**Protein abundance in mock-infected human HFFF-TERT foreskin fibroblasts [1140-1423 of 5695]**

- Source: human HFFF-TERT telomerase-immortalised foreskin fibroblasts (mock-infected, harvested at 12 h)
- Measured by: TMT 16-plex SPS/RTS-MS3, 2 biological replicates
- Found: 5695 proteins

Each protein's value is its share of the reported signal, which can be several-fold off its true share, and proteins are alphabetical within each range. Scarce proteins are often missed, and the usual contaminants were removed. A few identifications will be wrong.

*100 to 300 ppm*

| gene name | accession | protein name |
| --- | --- | --- |
| ACAA2 | P42765 | 3-ketoacyl-CoA thiolase, mitochondrial |
| ACADM | P11310 | Medium-chain specific acyl-CoA dehydrogenase, mitochondrial |
| ADD1 | P35611 | Alpha-adducin |
| ADGRE5 | P48960 | Adhesion G protein-coupled receptor E5 |
| ADRM1 | Q16186 | Proteasomal ubiquitin receptor ADRM1 |
| AHSA1 | O95433 | Activator of 90 kDa heat shock protein ATPase homolog 1 |
| AIFM1 | O95831 | Apoptosis-inducing factor 1, mitochondrial |
| AMPD2 | Q01433 | AMP deaminase 2 |
| AP1M1 | Q9BXS5 | AP-1 complex subunit mu-1 |
| AP2S1 | P53680 | AP-2 complex subunit sigma |
| AP3M1 | Q9Y2T2 | AP-3 complex subunit mu-1 |
| AP3S1 | Q92572 | AP-3 complex subunit sigma-1 |
| ARF4 | P18085 | ADP-ribosylation factor 4 |
| ARFGAP3 | Q9NP61 | ADP-ribosylation factor GTPase-activating protein 3 |
| ARHGEF1 | Q92888 | Rho guanine nucleotide exchange factor 1 |
| ARL8B | Q9NVJ2 | ADP-ribosylation factor-like protein 8B |
| ARMT1 | Q9H993 | Damage-control phosphatase ARMT1 |
| ATP1B3 | P54709 | Sodium/potassium-transporting ATPase subunit beta-3 |
| ATP6V0D1 | P61421 | V-type proton ATPase subunit d 1 |
| ATP6V1E1 | P36543 | V-type proton ATPase subunit E 1 |
| ATXN2L | Q8WWM7 | Ataxin-2-like protein |
| BCAT1 | P54687 | Branched-chain-amino-acid aminotransferase, cytosolic |
| BCL2L2 | Q92843 | Bcl-2-like protein 2 |
| BOLA2 | Q9H3K6 | BolA-like protein 2 |
| BRD4 | O60885 | Bromodomain-containing protein 4 |
| BRIX1 | Q8TDN6 | Ribosome biogenesis protein BRX1 homolog |
| C1QBP | Q07021 | Complement component 1 Q subcomponent-binding protein, mitochondrial |
| CAB39 | Q9Y376 | Calcium-binding protein 39 |
| CAPG | P40121 | Macrophage-capping protein |
| CAPZA2 | P47755 | F-actin-capping protein subunit alpha-2 |
| CARM1 | Q86X55 | Histone-arginine methyltransferase CARM1 |
| CBX3 | Q13185 | Chromobox protein homolog 3 |
| CBX5 | P45973 | Chromobox protein homolog 5 |
| CCDC47 | Q96A33 | PAT complex subunit CCDC47 |
| CCDC93 | Q567U6 | Coiled-coil domain-containing protein 93 |
| CD9 | P21926 | CD9 antigen |
| CDC42BPB | Q9Y5S2 | Serine/threonine-protein kinase MRCK beta |
| CHERP | Q8IWX8 | Calcium homeostasis endoplasmic reticulum protein |
| CHMP2A | O43633 | Charged multivesicular body protein 2a |
| CHMP4B | Q9H444 | Charged multivesicular body protein 4b |
| CIRBP | Q14011 | Cold-inducible RNA-binding protein |
| CLASP1 | Q7Z460 | CLIP-associating protein 1 |
| CLIP2 | Q9UDT6 | CAP-Gly domain-containing linker protein 2 |
| COL14A1 | Q05707 | Collagen alpha-1(XIV) chain |
| COL18A1 | P39060 | Collagen alpha-1(XVIII) chain |
| COPG2 | Q9UBF2 | Coatomer subunit gamma-2 |
| COPS3 | Q9UNS2 | COP9 signalosome complex subunit 3 |
| COX4I1 | P13073 | Cytochrome c oxidase subunit 4 isoform 1, mitochondrial |
| COX5A | P20674 | Cytochrome c oxidase subunit 5A, mitochondrial |
| CPNE1 | Q99829 | Copine-1 |
| CRABP2 | P29373 | Cellular retinoic acid-binding protein 2 |
| CRKL | P46109 | Crk-like protein |
| CSNK2A1 | P68400 | Casein kinase II subunit alpha |
| CSTF3 | Q12996 | Cleavage stimulation factor subunit 3 |
| CTNND1 | O60716 | Catenin delta-1 |
| CUL3 | Q13618 | Cullin-3 |
| CUL5 | Q93034 | Cullin-5 |
| CYB5R2 | Q6BCY4 | NADH-cytochrome b5 reductase 2 |
| CYFIP2 | Q96F07 | Cytoplasmic FMR1-interacting protein 2 |
| DAP3 | P51398 | Small ribosomal subunit protein mS29 |
| DAZAP1 | Q96EP5 | DAZ-associated protein 1 |
| DBNL | Q9UJU6 | Drebrin-like protein |
| DDX24 | Q9GZR7 | ATP-dependent RNA helicase DDX24 |
| DDX27 | Q96GQ7 | Probable ATP-dependent RNA helicase DDX27 |
| DDX42 | Q86XP3 | ATP-dependent RNA helicase DDX42 |
| DHX29 | Q7Z478 | ATP-dependent RNA helicase DHX29 |
| DKC1 | O60832 | H/ACA ribonucleoprotein complex subunit DKC1 |
| DNAJA1 | P31689 | DnaJ homolog subfamily A member 1 |
| DNAJC10 | Q8IXB1 | DnaJ homolog subfamily C member 10 |
| DNAJC3 | Q13217 | DnaJ homolog subfamily C member 3 |
| DNAJC7 | Q99615 | DnaJ homolog subfamily C member 7 |
| DNAJC9 | Q8WXX5 | DnaJ homolog subfamily C member 9 |
| DOCK1 | Q14185 | Dedicator of cytokinesis protein 1 |
| DOCK5 | Q9H7D0 | Dedicator of cytokinesis protein 5 |
| DPP9 | Q86TI2 | Dipeptidyl peptidase 9 |
| EBNA1BP2 | Q99848 | Probable rRNA-processing protein EBP2 |
| EDC4 | Q6P2E9 | Enhancer of mRNA-decapping protein 4 |
| EFL1 | Q7Z2Z2 | Elongation factor-like GTPase 1 |
| EIF4E | P06730 | Eukaryotic translation initiation factor 4E |
| EIF4G3 | O43432 | Eukaryotic translation initiation factor 4 gamma 3 |
| EMC1 | Q8N766 | ER membrane protein complex subunit 1 |
| EPHA2 | P29317 | Ephrin type-A receptor 2 |
| ERC1 | Q8IUD2 | ELKS/Rab6-interacting/CAST family member 1 |
| ERLIN2 | O94905 | Erlin-2 |
| EXOC2 | Q96KP1 | Exocyst complex component 2 |
| EXOC7 | Q9UPT5 | Exocyst complex component 7 |
| FABP3 | P05413 | Fatty acid-binding protein, heart |
| FAHD1 | Q6P587 | Oxaloacetate tautomerase FAHD1, mitochondrial |
| FAM114A2 | Q9NRY5 | Protein FAM114A2 |
| FAM120A | Q9NZB2 | Constitutive coactivator of PPAR-gamma-like protein 1 |
| FARP1 | Q9Y4F1 | FERM, ARHGEF and pleckstrin domain-containing protein 1 |
| FAU | P62861 | Ubiquitin-like FUBI-ribosomal protein eS30 fusion protein |
| FBLN2 | P98095 | Fibulin-2 |
| FEN1 | P39748 | Flap endonuclease 1 |
| FKBP15 | Q5T1M5 | FK506-binding protein 15 |
| FTO | Q9C0B1 | Alpha-ketoglutarate-dependent dioxygenase FTO |
| FTSJ3 | Q8IY81 | pre-rRNA 2'-O-ribose RNA methyltransferase FTSJ3 |
| G3BP2 | Q9UN86 | Ras GTPase-activating protein-binding protein 2 |
| GAK | O14976 | Cyclin-G-associated kinase |
| GATD3 | P0DPI2 | Glutamine amidotransferase-like class 1 domain-containing protein 3, mitochondrial |
| GBP1 | P32455 | Guanylate-binding protein 1 |
| GCC2 | Q8IWJ2 | GRIP and coiled-coil domain-containing protein 2 |
| GEMIN5 | Q8TEQ6 | Gem-associated protein 5 |
| GFM1 | Q96RP9 | Elongation factor G, mitochondrial |
| GNAI2 | P04899 | Guanine nucleotide-binding protein G(i) subunit alpha-2 |
| GNAQ | P50148 | Guanine nucleotide-binding protein G(q) subunit alpha |
| GNB1 | P62873 | Guanine nucleotide-binding protein G(I)/G(S)/G(T) subunit beta-1 |
| GNB4 | Q9HAV0 | Guanine nucleotide-binding protein subunit beta-4 |
| GNL3 | Q9BVP2 | Guanine nucleotide-binding protein-like 3 |
| GNPDA1 | P46926 | Glucosamine-6-phosphate deaminase 1 |
| GOLGA2 | Q08379 | Golgin subfamily A member 2 |
| GOPC | Q9HD26 | Golgi-associated PDZ and coiled-coil motif-containing protein |
| GSR | P00390 | Glutathione reductase, mitochondrial |
| GSTM1 | P09488 | Glutathione S-transferase Mu 1 |
| GYG1 | P46976 | Glycogenin-1 |
| H1-0 | P07305 | Histone H1.0 |
| H1-10 | Q92522 | Histone H1.10 |
| HADH | Q16836 | Hydroxyacyl-coenzyme A dehydrogenase, mitochondrial |
| HBS1L | Q9Y450 | HBS1-like protein |
| HDGFL2 | Q7Z4V5 | Hepatoma-derived growth factor-related protein 2 |
| HEBP1 | Q9NRV9 | Heme-binding protein 1 |
| HLA-A | P04439 | HLA class I histocompatibility antigen, A alpha chain |
| HMGN1 | P05114 | Non-histone chromosomal protein HMG-14 |
| HMOX2 | P30519 | Heme oxygenase 2 |
| HSPA13 | P48723 | Heat shock 70 kDa protein 13 |
| IDH3A | P50213 | Isocitrate dehydrogenase [NAD] subunit alpha, mitochondrial |
| IDH3B | O43837 | Isocitrate dehydrogenase [NAD] subunit beta, mitochondrial |
| INPP4B | O15327 | Inositol polyphosphate 4-phosphatase type II |
| IPO4 | Q8TEX9 | Importin-4 |
| ITGA2 | P17301 | Integrin alpha-2 |
| ITGA3 | P26006 | Integrin alpha-3 |
| ITPR3 | Q14573 | Inositol 1,4,5-trisphosphate-gated calcium channel ITPR3 |
| KANK2 | Q63ZY3 | KN motif and ankyrin repeat domain-containing protein 2 |
| KIF11 | P52732 | Kinesin-like protein KIF11 |
| KNTC1 | P50748 | Kinetochore-associated protein 1 |
| KPNA4 | O00629 | Importin subunit alpha-3 |
| LACTB2 | Q53H82 | Endoribonuclease LACTB2 |
| LIMS1 | P48059 | LIM and senescent cell antigen-like-containing domain protein 1 |
| LMAN1 | P49257 | Protein ERGIC-53 |
| LOXL2 | Q9Y4K0 | Lysyl oxidase homolog 2 |
| LPP | Q93052 | Lipoma-preferred partner |
| LRRFIP2 | Q9Y608 | Leucine-rich repeat flightless-interacting protein 2 |
| LSS | P48449 | Lanosterol synthase |
| LTN1 | O94822 | E3 ubiquitin-protein ligase listerin |
| LUM | P51884 | Lumican |
| MAGED2 | Q9UNF1 | Melanoma-associated antigen D2 |
| MAGOHB | Q96A72 | Protein mago nashi homolog 2 |
| MAPK3 | P27361 | Mitogen-activated protein kinase 3 |
| MBNL1 | Q9NR56 | Muscleblind-like protein 1 |
| MCTS1 | Q9ULC4 | Malignant T-cell-amplified sequence 1 |
| MESD | Q14696 | LRP chaperone MESD |
| MGLL | Q99685 | Monoglyceride lipase |
| MIA3 | Q5JRA6 | Transport and Golgi organization protein 1 homolog |
| MON2 | Q7Z3U7 | Protein MON2 homolog |
| MRPL44 | Q9H9J2 | Large ribosomal subunit protein mL44 |
| MRTO4 | Q9UKD2 | mRNA turnover protein 4 homolog |
| MTDH | Q86UE4 | Protein LYRIC |
| MTR | Q99707 | Methionine synthase |
| MYCBP2 | O75592 | E3 ubiquitin-protein ligase MYCBP2 |
| MYL6B | P14649 | Myosin light chain 6B |
| MYO18A | Q92614 | Unconventional myosin-XVIIIa |
| NAGK | Q9UJ70 | N-acetyl-D-glucosamine kinase |
| NBAS | A2RRP1 | NBAS subunit of NRZ tethering complex |
| NHLRC2 | Q8NBF2 | NHL repeat-containing protein 2 |
| NOC3L | Q8WTT2 | Nucleolar complex protein 3 homolog |
| NOLC1 | Q14978 | Nucleolar and coiled-body phosphoprotein 1 |
| NPC1 | O15118 | NPC intracellular cholesterol transporter 1 |
| NPC2 | P61916 | NPC intracellular cholesterol transporter 2 |
| NPLOC4 | Q8TAT6 | Nuclear protein localization protein 4 homolog |
| NSFL1C | Q9UNZ2 | NSFL1 cofactor p47 |
| NUDCD1 | Q96RS6 | NudC domain-containing protein 1 |
| NUDT21 | O43809 | Cleavage and polyadenylation specificity factor subunit 5 |
| NUP155 | O75694 | Nuclear pore complex protein Nup155 |
| NUP98 | P52948 | Nuclear pore complex protein Nup98-Nup96 |
| NXF1 | Q9UBU9 | Nuclear RNA export factor 1 |
| OGT | O15294 | UDP-N-acetylglucosamine--peptide N-acetylglucosaminyltransferase 110 kDa subunit |
| OPTN | Q96CV9 | Optineurin |
| PBDC1 | Q9BVG4 | Protein PBDC1 |
| PCK2 | Q16822 | Phosphoenolpyruvate carboxykinase [GTP], mitochondrial |
| PCOLCE | Q15113 | Procollagen C-endopeptidase enhancer 1 |
| PDAP1 | Q13442 | 28 kDa heat- and acid-stable phosphoprotein |
| PDCD5 | O14737 | Programmed cell death protein 5 |
| PDGFRB | P09619 | Platelet-derived growth factor receptor beta |
| PDHA1 | P08559 | Pyruvate dehydrogenase E1 component subunit alpha, somatic form, mitochondrial |
| PEA15 | Q15121 | Astrocytic phosphoprotein PEA-15 |
| PEPD | P12955 | Xaa-Pro dipeptidase |
| PFDN1 | O60925 | Prefoldin subunit 1 |
| PFDN2 | Q9UHV9 | Prefoldin subunit 2 |
| PIPSL | A2A3N6 | Putative PIP5K1A and PSMD4-like protein |
| PLOD3 | O60568 | Multifunctional procollagen lysine hydroxylase and glycosyltransferase LH3 |
| PLXNB2 | O15031 | Plexin-B2 |
| POFUT1 | Q9H488 | GDP-fucose protein O-fucosyltransferase 1 |
| POLR2A | P24928 | DNA-directed RNA polymerase II subunit RPB1 |
| POR | P16435 | NADPH--cytochrome P450 reductase |
| PPP3R1 | P63098 | Calcineurin subunit B type 1 |
| PRKCA | P17252 | Protein kinase C alpha type |
| PRPF3 | O43395 | U4/U6 small nuclear ribonucleoprotein Prp3 |
| PSMB1 | P20618 | Proteasome subunit beta type-1 |
| PSMB2 | P49721 | Proteasome subunit beta type-2 |
| PSMB3 | P49720 | Proteasome subunit beta type-3 |
| PSMB6 | P28072 | Proteasome subunit beta type-6 |
| PSMD5 | Q16401 | 26S proteasome non-ATPase regulatory subunit 5 |
| PSPC1 | Q8WXF1 | Paraspeckle component 1 |
| PTBP3 | O95758 | Polypyrimidine tract-binding protein 3 |
| PTK7 | Q13308 | Inactive tyrosine-protein kinase 7 |
| PTPN1 | P18031 | Tyrosine-protein phosphatase non-receptor type 1 |
| PTPN23 | Q9H3S7 | Tyrosine-protein phosphatase non-receptor type 23 |
| PXN | P49023 | Paxillin |
| PYGL | P06737 | Glycogen phosphorylase, liver form |
| RAB2B | Q8WUD1 | Ras-related protein Rab-2B |
| RAB3B | P20337 | Ras-related protein Rab-3B |
| RALB | P11234 | Ras-related protein Ral-B |
| RANBP3 | Q9H6Z4 | Ran-binding protein 3 |
| RASA1 | P20936 | Ras GTPase-activating protein 1 |
| RBM39 | Q14498 | RNA-binding protein 39 |
| RCN2 | Q14257 | Reticulocalbin-2 |
| ROCK1 | Q13464 | Rho-associated protein kinase 1 |
| RPL22 | P35268 | Large ribosomal subunit protein eL22 |
| RPS21 | P63220 | Small ribosomal subunit protein eS21 |
| RTN4 | Q9NQC3 | Reticulon-4 |
| SACM1L | Q9NTJ5 | Phosphatidylinositol-3-phosphatase SAC1 |
| SAMHD1 | Q9Y3Z3 | Deoxynucleoside triphosphate triphosphohydrolase SAMHD1 |
| SART1 | O43290 | U4/U6.U5 tri-snRNP-associated protein 1 |
| SART3 | Q15020 | Spliceosome associated factor 3, U4/U6 recycling protein |
| SDCBP | O00560 | Syntenin-1 |
| SEC13 | P55735 | Protein SEC13 homolog |
| SEC24A | O95486 | Protein transport protein Sec24A |
| SEPTIN10 | Q9P0V9 | Septin-10 |
| SF1 | Q15637 | Splicing factor 1 |
| SF3A2 | Q15428 | Splicing factor 3A subunit 2 |
| SH3BGRL | O75368 | Adapter SH3BGRL |
| SH3BGRL3 | Q9H299 | SH3 domain-binding glutamic acid-rich-like protein 3 |
| SLIT2 | O94813 | Slit homolog 2 protein |
| SMARCA5 | O60264 | SWI/SNF-related matrix-associated actin-dependent regulator of chromatin subfamily A member 5 |
| SNRNP70 | P08621 | U1 small nuclear ribonucleoprotein 70 kDa |
| SNRPB | P14678 | Small nuclear ribonucleoprotein-associated proteins B and B' |
| SNRPC | P09234 | U1 small nuclear ribonucleoprotein C |
| SNTB2 | Q13425 | Beta-2-syntrophin |
| SNX3 | O60493 | Sorting nexin-3 |
| SON | P18583 | Protein SON |
| SPTLC1 | O15269 | Serine palmitoyltransferase 1 |
| SQSTM1 | Q13501 | Sequestosome-1 |
| SRP9 | P49458 | Signal recognition particle 9 kDa protein |
| SRPRB | Q9Y5M8 | Signal recognition particle receptor subunit beta |
| SRRT | Q9BXP5 | Serrate RNA effector molecule homolog |
| SSBP1 | Q04837 | Single-stranded DNA-binding protein, mitochondrial |
| STK39 | Q9UEW8 | STE20/SPS1-related proline-alanine-rich protein kinase |
| STOM | P27105 | Stomatin |
| SUCLG1 | P53597 | Succinate--CoA ligase [ADP/GDP-forming] subunit alpha, mitochondrial |
| SUPT6H | Q7KZ85 | Transcription elongation factor SPT6 |
| SYNE3 | Q6ZMZ3 | Nesprin-3 |
| TBCA | O75347 | Tubulin-specific chaperone A |
| TBCD | Q9BTW9 | Tubulin-specific chaperone D |
| TBCE | Q15813 | Tubulin-specific chaperone E |
| TCERG1 | O14776 | Transcription elongation regulator 1 |
| TGM2 | P21980 | Protein-glutamine gamma-glutamyltransferase 2 |
| TIAL1 | Q01085 | Nucleolysin TIAR |
| TJP1 | Q07157 | Tight junction protein 1 |
| TMED2 | Q15363 | Transmembrane emp24 domain-containing protein 2 |
| TMX1 | Q9H3N1 | Thioredoxin-related transmembrane protein 1 |
| TRA2B | P62995 | Transformer-2 protein homolog beta |
| TRIP12 | Q14669 | E3 ubiquitin-protein ligase TRIP12 |
| TSNAX | Q99598 | Translin-associated protein X |
| TUBA4A | P68366 | Tubulin alpha-4A chain |
| UBE2M | P61081 | NEDD8-conjugating enzyme Ubc12 |
| UBE2O | Q9C0C9 | (E3-independent) E2 ubiquitin-conjugating enzyme |
| UFD1 | Q92890 | Ubiquitin recognition factor in ER-associated degradation protein 1 |
| USP24 | Q9UPU5 | Ubiquitin carboxyl-terminal hydrolase 24 |
| USP39 | Q53GS9 | Ubiquitin carboxyl-terminal hydrolase 39 |
| VDAC3 | Q9Y277 | Non-selective voltage-gated ion channel VDAC3 |
| VPS13C | Q709C8 | Intermembrane lipid transfer protein VPS13C |
| VPS29 | Q9UBQ0 | Vacuolar protein sorting-associated protein 29 |
| VPS39 | Q96JC1 | Vam6/Vps39-like protein |
| VPS53 | Q5VIR6 | Vacuolar protein sorting-associated protein 53 homolog |
| VTA1 | Q9NP79 | Vacuolar protein sorting-associated protein VTA1 homolog |
| WASHC2A | Q641Q2 | WASH complex subunit 2A |
| WASHC4 | Q2M389 | WASH complex subunit 4 |
| WDR3 | Q9UNX4 | WD repeat-containing protein 3 |
| XRN2 | Q9H0D6 | 5'-3' exoribonuclease 2 |
| YBX1 | P67809 | Y-box-binding protein 1 |
| YBX3 | P16989 | Y-box-binding protein 3 |
| YKT6 | O15498 | Synaptobrevin homolog YKT6 |
| YTHDF3 | Q7Z739 | YTH domain-containing family protein 3 |
| ZW10 | O43264 | Centromere/kinetochore protein zw10 homolog |